**Uncharacterized protein (Tc00.1047053508567.49), Trypanosoma cruzi**

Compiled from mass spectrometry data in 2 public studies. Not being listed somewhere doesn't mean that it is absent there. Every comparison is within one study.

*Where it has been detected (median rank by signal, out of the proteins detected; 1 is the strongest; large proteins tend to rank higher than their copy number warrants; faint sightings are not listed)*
epimastigotes [rank 3300 of 7500 (1 study)]

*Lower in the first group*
metacyclic trypomastigotes vs epimastigotes [Trypanosoma cruzi Sylvio X10 metacyclic trypomastigotes purified from culture vs Trypanosoma cruzi Sylvio X10 epimastigotes from axenic culture]: 2x (n=4)
amastigotes vs epimastigotes [Trypanosoma cruzi Sylvio X10 amastigotes purified from infected H9-C2 cardiomyocyte cultures vs Trypanosoma cruzi Sylvio X10 epimastigotes from axenic culture]: 2.5x (n=4)
cell-derived trypomastigotes vs epimastigotes [Trypanosoma cruzi Sylvio X10 cell culture-derived trypomastigotes from infected H9-C2 cardiomyocyte cultures vs Trypanosoma cruzi Sylvio X10 epimastigotes from axenic culture]: 2.6x (n=4)